oprB-1, Porin B, Pseudomonas putida

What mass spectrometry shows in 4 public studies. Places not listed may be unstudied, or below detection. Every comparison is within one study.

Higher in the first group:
- evolved strain LSM1 vs parental strain JE3692, both in high sugar mixture medium — cells of engineered Pseudomonas putida KT2440 strains — 1.8x (n=4)
- 48 h vs 8 h in tubes — Pseudomonas putida KT2440 engineered strain 2595 — quantified only in tube 48 h (n=3)

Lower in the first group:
- glucose with acetate vs glucose alone — Pseudomonas putida KT2440 wild-type strain cultures — 2.3x (n=3)
- high sugar mixture vs glucose minimal medium, evolved strain LSM1 — cells of engineered Pseudomonas putida KT2440 strains — 1.8x (n=4)
- CRISPRi of PP_0812, PP_0815 vs control strain — Pseudomonas putida KT2440 isoprenol-producing CRISPRi strains — 3.1x (n=3)
- CRISPRi of PP_0812, PP_1769 vs control strain — Pseudomonas putida KT2440 isoprenol-producing CRISPRi strains — 1.6x (n=3)
- CRISPRi of PP_0813, PP_0814, PP_1769 vs control strain — Pseudomonas putida KT2440 isoprenol-producing CRISPRi strains — 1.6x (n=3)
- CRISPRi of PP_0813, PP_0815, PP_1317 vs control strain — Pseudomonas putida KT2440 isoprenol-producing CRISPRi strains — 2.1x (n=3)